YGR026W, Uncharacterized membrane protein YGR026W in Saccharomyces cerevisiae

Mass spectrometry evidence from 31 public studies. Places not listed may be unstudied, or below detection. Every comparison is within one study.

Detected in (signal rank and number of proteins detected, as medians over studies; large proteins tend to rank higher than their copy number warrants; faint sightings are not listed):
cultured cells; rank 2000 of 3700 (29 studies, middle half 1600 to 2300)

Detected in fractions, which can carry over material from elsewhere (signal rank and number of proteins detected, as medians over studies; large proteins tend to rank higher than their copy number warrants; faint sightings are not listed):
cultured cells, ER membranes, Rtn1 immunoisolation; rank 76 of 1600 (1 study)
cultured cells, carbonate-washed membranes; rank 360 of 2900 (1 study)
cultured cells, ER membranes, Elo3 immunoisolation; rank 450 of 2100 (1 study)
cultured cells, vacuolar membrane; rank 760 of 2600 (1 study)
cultured cells, crude membranes; rank 900 of 3500 (1 study)
cultured cells, mitochondria; rank 1200 of 4100 (1 study)

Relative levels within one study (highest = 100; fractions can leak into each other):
fractions of cultured cells: ER membranes, Rtn1 immunoisolation 100, carbonate-washed membranes 15, crude membranes 7, whole 2

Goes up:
wild-type Saccharomyces cerevisiae cells grown in SCD medium | tunicamycin (4 h) vs untreated, in rpn4 deletion cells | 2.2× (n=4)

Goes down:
chromatin fraction of alpha-factor G1-arrested Saccharomyces cerevisiae cells | Zeocin vs untreated, in wild-type cells | 1.4× (n=3)
diploid wine yeast Saccharomyces cerevisiae cultures grown in the glycerol evolution medium (glycerol, phenylalanine, threonine) | glycerol-evolved clones vs parental strain, grown in the glycerol evolution medium | 2.4× (n=3)

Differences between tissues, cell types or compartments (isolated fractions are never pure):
Saccharomyces cerevisiae cells expressing Elo3 bait grown in SCD complete medium | Elo3-isolated ER membranes vs whole cell lysate | 13× higher (n=3)
Saccharomyces cerevisiae cells expressing Rtn1 bait grown in SCD complete medium | Rtn1-isolated ER membranes vs whole cell lysate | 14× higher (n=3)